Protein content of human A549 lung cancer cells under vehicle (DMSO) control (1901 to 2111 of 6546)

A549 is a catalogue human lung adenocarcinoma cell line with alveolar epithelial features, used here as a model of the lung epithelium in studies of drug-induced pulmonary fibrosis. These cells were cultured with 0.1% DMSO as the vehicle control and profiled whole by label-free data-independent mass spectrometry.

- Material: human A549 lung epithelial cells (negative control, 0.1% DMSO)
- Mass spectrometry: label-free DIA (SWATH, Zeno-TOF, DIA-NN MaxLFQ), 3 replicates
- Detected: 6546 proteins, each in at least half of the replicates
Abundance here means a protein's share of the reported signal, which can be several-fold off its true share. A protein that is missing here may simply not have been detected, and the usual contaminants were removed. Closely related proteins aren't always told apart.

rank,symbol,description,abundance (ppm)
1901,TMED5,Transmembrane emp24 domain-containing protein 5,82
1902,VPS25,Vacuolar protein-sorting-associated protein 25,82
1903,LDAH,Lipid droplet-associated hydrolase,82
1904,IRF3,Interferon regulatory factor 3,81
1905,THUMPD3,tRNA (guanine(6)-N(2))-methyltransferase THUMP3,81
1906,DNAJC7,DnaJ homolog subfamily C member 7,81
1907,THOC2,THO complex subunit 2,81
1908,TGFBI,Transforming growth factor-beta-induced protein ig-h3,81
1909,NAA50,N-alpha-acetyltransferase 50,81
1910,MTUS1,Microtubule-associated tumor suppressor 1,81
1911,GEMIN5,Gem-associated protein 5,81
1912,CEMIP2,Cell surface hyaluronidase CEMIP2,81
1913,PDIA5,Protein disulfide-isomerase A5,81
1914,MRPL15,Large ribosomal subunit protein uL15m,81
1915,NUDT3,Diphosphoinositol polyphosphate phosphohydrolase 1,81
1916,CUL4B,Cullin-4B,81
1917,STXBP3,Syntaxin-binding protein 3,81
1918,NUP133,Nuclear pore complex protein Nup133,81
1919,SERBP1,SERPINE1 mRNA-binding protein 1,81
1920,ATP1B3,Sodium/potassium-transporting ATPase subunit beta-3,80
1921,PTRHD1,Putative peptidyl-tRNA hydrolase PTRHD1,80
1922,INO80,Chromatin-remodeling ATPase INO80,80
1923,SNRPC,U1 small nuclear ribonucleoprotein C,80
1924,ALDH5A1,"Succinate-semialdehyde dehydrogenase, mitochondrial",80
1925,LPP,Lipoma-preferred partner,80
1926,NOC4L,Nucleolar complex protein 4 homolog,80
1927,MAP2K6,Dual specificity mitogen-activated protein kinase kinase 6,80
1928,NBN,Nibrin,80
1929,PPP6R3,Serine/threonine-protein phosphatase 6 regulatory subunit 3,80
1930,SPRYD4,SPRY domain-containing protein 4,80
1931,MYEF2,Myelin expression factor 2,80
1932,WASF2,Actin-binding protein WASF2,80
1933,MAD2L1,Mitotic spindle assembly checkpoint protein MAD2A,79
1934,GIPC1,PDZ domain-containing protein GIPC1,79
1935,NUP98,Nuclear pore complex protein Nup98-Nup96,79
1936,ABHD12,Lysophosphatidylserine lipase ABHD12,79
1937,GPHN,Gephyrin,79
1938,GNE,Bifunctional UDP-N-acetylglucosamine 2-epimerase/N-acetylmannosamine kinase,79
1939,UBLCP1,Ubiquitin-like domain-containing CTD phosphatase 1,79
1940,TOLLIP,Toll-interacting protein,79
1941,ATE1,Arginyl-tRNA--protein transferase 1,79
1942,SMARCA1,SWI/SNF-related matrix-associated actin-dependent regulator of chromatin subfamily A member 1,79
1943,GALK2,N-acetylgalactosamine kinase,79
1944,SLC30A1,Proton-coupled zinc antiporter SLC30A1,79
1945,PDCL3,Phosducin-like protein 3,79
1946,LPCAT3,Lysophospholipid acyltransferase 5,79
1947,EPHA2,Ephrin type-A receptor 2,79
1948,PDS5A,Sister chromatid cohesion protein PDS5 homolog A,78
1949,RPA3,Replication protein A 14 kDa subunit,78
1950,RCL1,RNA 3'-terminal phosphate cyclase-like protein,78
1951,TPD52L2,Tumor protein D54,78
1952,CNOT1,CCR4-NOT transcription complex subunit 1,78
1953,CNPY3,Protein canopy homolog 3,78
1954,RAB32,Ras-related protein Rab-32,78
1955,WDR12,Ribosome biogenesis protein WDR12,78
1956,RER1,Protein RER1,78
1957,UBQLN1,Ubiquilin-1,78
1958,TMT1B,Thiol S-methyltransferase TMT1B,78
1959,ARL2,ADP-ribosylation factor-like protein 2,78
1960,RALB,Ras-related protein Ral-B,78
1961,RBBP9,Serine hydrolase RBBP9,78
1962,SELENBP1,Methanethiol oxidase,77
1963,NOB1,RNA-binding protein NOB1,77
1964,MRPL21,Large ribosomal subunit protein bL21m,77
1965,MRPS2,Small ribosomal subunit protein uS2m,77
1966,ERCC2,General transcription and DNA repair factor IIH helicase subunit XPD,77
1967,OAS3,2'-5'-oligoadenylate synthase 3,77
1968,PARP4,Protein mono-ADP-ribosyltransferase PARP4,77
1969,TOR1AIP2,Torsin-1A-interacting protein 2,77
1970,MUC5B,Mucin-5B,77
1971,TUBAL3,Tubulin alpha chain-like 3,77
1972,AP1S1,AP-1 complex subunit sigma-1A,77
1973,GMFB,Glia maturation factor beta,77
1974,UCK2,Uridine-cytidine kinase 2,77
1975,SCRIB,Protein scribble homolog,77
1976,UBA6,Ubiquitin-like modifier-activating enzyme 6,77
1977,RRP1,Ribosomal RNA processing protein 1 homolog A,77
1978,DNAAF5,Dynein axonemal assembly factor 5,77
1979,NUP160,Nuclear pore complex protein Nup160,77
1980,EARS2,"Nondiscriminating glutamyl-tRNA synthetase EARS2, mitochondrial",77
1981,SPAG9,C-Jun-amino-terminal kinase-interacting protein 4,77
1982,NME3,Nucleoside diphosphate kinase 3,77
1983,RAB34,Ras-related protein Rab-34,77
1984,SON,Protein SON,77
1985,MFF,Mitochondrial fission factor,77
1986,TSPAN8,Tetraspanin-8,76
1987,AKR1C1,Aldo-keto reductase family 1 member C1,76
1988,PPP1R7,Protein phosphatase 1 regulatory subunit 7,76
1989,GOLGB1,Golgin subfamily B member 1,76
1990,COPS3,COP9 signalosome complex subunit 3,76
1991,PRRC2C,Protein PRRC2C,76
1992,SUPT6H,Transcription elongation factor SPT6,76
1993,VKORC1L1,Vitamin K epoxide reductase complex subunit 1-like protein 1,76
1994,COPS2,COP9 signalosome complex subunit 2,76
1995,MRPL44,Large ribosomal subunit protein mL44,76
1996,YLPM1,YLP motif-containing protein 1,76
1997,NCAPD2,Condensin complex subunit 1,76
1998,COASY,Bifunctional coenzyme A synthase,76
1999,EPB41L2,Band 4.1-like protein 2,76
2000,NAA25,"N-alpha-acetyltransferase 25, NatB auxiliary subunit",76
2001,SHMT1,"Serine hydroxymethyltransferase, cytosolic",76
2002,THOC6,THO complex subunit 6,76
2003,TNKS1BP1,182 kDa tankyrase-1-binding protein,76
2004,GMPPA,Mannose-1-phosphate guanylyltransferase regulatory subunit alpha,76
2005,PRPF31,U4/U6 small nuclear ribonucleoprotein Prp31,76
2006,P4HA2,Prolyl 4-hydroxylase subunit alpha-2,76
2007,RAE1,mRNA export factor RAE1,76
2008,ERI3,ERI1 exoribonuclease 3,76
2009,ARPC1A,Actin-related protein 2/3 complex subunit 1A,76
2010,RANBP3,Ran-binding protein 3,75
2011,LYPLAL1,Lysophospholipase-like protein 1,75
2012,MRPL39,Large ribosomal subunit protein mL39,75
2013,CTPS2,CTP synthase 2,75
2014,BPNT1,"3'(2'),5'-bisphosphate nucleotidase 1",75
2015,KIF11,Kinesin-like protein KIF11,75
2016,TMX3,Protein disulfide-isomerase TMX3,75
2017,PHLDB2,Pleckstrin homology-like domain family B member 2,75
2018,USP39,Ubiquitin carboxyl-terminal hydrolase 39,75
2019,MPZL1,Myelin protein zero-like protein 1,75
2020,IL6ST,Interleukin-6 receptor subunit beta,75
2021,TSG101,Tumor susceptibility gene 101 protein,75
2022,SPCS2,Signal peptidase complex subunit 2,75
2023,RIC8A,Chaperone Ric-8A,75
2024,CLIP1,CAP-Gly domain-containing linker protein 1,75
2025,RABL6,Rab-like protein 6,75
2026,MAP1S,Microtubule-associated protein 1S,75
2027,GNG12,Guanine nucleotide-binding protein G(I)/G(S)/G(O) subunit gamma-12,75
2028,EXOC1,Exocyst complex component 1,75
2029,MRPL46,Large ribosomal subunit protein mL46,75
2030,NUP62,Nuclear pore glycoprotein p62,74
2031,WBP11,WW domain-binding protein 11,74
2032,OSGEP,tRNA N6-adenosine threonylcarbamoyltransferase,74
2033,NEDD4,E3 ubiquitin-protein ligase NEDD4,74
2034,PDE12,"2',5'-phosphodiesterase 12",74
2035,PUM3,Pumilio homolog 3,74
2036,DBNL,Drebrin-like protein,74
2037,HPCAL1,Hippocalcin-like protein 1,74
2038,AP3M1,AP-3 complex subunit mu-1,74
2039,RBM3,RNA-binding protein 3,74
2040,LGALS3BP,Galectin-3-binding protein,74
2041,PELP1,"Proline-, glutamic acid- and leucine-rich protein 1",74
2042,XPNPEP1,Xaa-Pro aminopeptidase 1,74
2043,LSS,Lanosterol synthase,74
2044,CAPG,Macrophage-capping protein,74
2045,RDH10,Retinol dehydrogenase 10,74
2046,STX7,Syntaxin-7,74
2047,MRE11,Double-strand break repair protein MRE11,74
2048,WDR36,WD repeat-containing protein 36,73
2049,NOL10,Nucleolar protein 10,73
2050,PTCD3,Small ribosomal subunit protein mS39,73
2051,ILKAP,Integrin-linked kinase-associated serine/threonine phosphatase 2C,73
2052,EPS8,Epidermal growth factor receptor kinase substrate 8,73
2053,RAB13,Ras-related protein Rab-13,73
2054,DCTN3,Dynactin subunit 3,73
2055,CA2,Carbonic anhydrase 2,73
2056,MRPL23,Large ribosomal subunit protein uL23m,73
2057,LAMC1,Laminin subunit gamma-1,73
2058,PGM2L1,"Glucose 1,6-bisphosphate synthase",73
2059,COX20,"Cytochrome c oxidase assembly protein COX20, mitochondrial",73
2060,MKKS,Alternative protein MKKS,73
2061,RRP1B,Ribosomal RNA processing protein 1 homolog B,73
2062,NSF,Vesicle-fusing ATPase,73
2063,GORASP2,Golgi reassembly-stacking protein 2,73
2064,CISD1,CDGSH iron-sulfur domain-containing protein 1,73
2065,ARRB1,Beta-arrestin-1,73
2066,LAS1L,Ribosomal biogenesis protein LAS1L,73
2067,GHITM,Growth hormone-inducible transmembrane protein,73
2068,TBL2,Transducin beta-like protein 2,73
2069,RPL32,Large ribosomal subunit protein eL32,72
2070,TEX264,Testis-expressed protein 264,72
2071,NIF3L1,NIF3-like protein 1,72
2072,SNX27,Sorting nexin-27,72
2073,MRPS34,Small ribosomal subunit protein mS34,72
2074,CLPP,"ATP-dependent Clp protease proteolytic subunit, mitochondrial",72
2075,ECI2,Enoyl-CoA delta isomerase 2,72
2076,MCCC2,"Methylcrotonoyl-CoA carboxylase beta chain, mitochondrial",72
2077,MGLL,Monoglyceride lipase,72
2078,XPO5,Exportin-5,72
2079,TACO1,Translational activator of cytochrome c oxidase 1,72
2080,ARMT1,Damage-control phosphatase ARMT1,72
2081,MRPS23,Small ribosomal subunit protein mS23,71
2082,MRPL18,Large ribosomal subunit protein uL18m,71
2083,SCCPDH,Saccharopine dehydrogenase-like oxidoreductase,71
2084,MPDU1,Mannose-P-dolichol utilization defect 1 protein,71
2085,ABR,Active breakpoint cluster region-related protein,71
2086,CCDC51,Mitochondrial potassium channel,71
2087,QPRT,Nicotinate-nucleotide pyrophosphorylase [carboxylating],71
2088,SNTB2,Beta-2-syntrophin,71
2089,CSNK1A1,Casein kinase I isoform alpha,71
2090,RETSAT,"All-trans-retinol 13,14-reductase",71
2091,NSA2,Ribosome biogenesis protein NSA2 homolog,71
2092,ZC3H15,Zinc finger CCCH domain-containing protein 15,71
2093,P3H1,Prolyl 3-hydroxylase 1,71
2094,YIPF4,Protein YIPF4,71
2095,DHX36,ATP-dependent DNA/RNA helicase DHX36,71
2096,ABCF3,ATP-binding cassette sub-family F member 3,71
2097,EXOC5,Exocyst complex component 5,71
2098,ROCK2,Rho-associated protein kinase 2,71
2099,SDF2L1,Stromal cell-derived factor 2-like protein 1,71
2100,FOXK1,Forkhead box protein K1,71
2101,ATP2B2,Plasma membrane calcium-transporting ATPase 2,71
2102,APOBEC3C,DNA dC->dU-editing enzyme APOBEC-3C,71
2103,GPC1,Glypican-1,71
2104,RABGGTA,Geranylgeranyl transferase type-2 subunit alpha,70
2105,SCO2,"Protein SCO2 homolog, mitochondrial",70
2106,ZNF512,Zinc finger protein 512,70
2107,ITGA2,Integrin alpha-2,70
2108,STAMBP,STAM-binding protein,70
2109,EFHD2,EF-hand domain-containing protein D2,70
2110,FASTKD5,"FAST kinase domain-containing protein 5, mitochondrial",70
2111,MRPS7,Small ribosomal subunit protein uS7m,70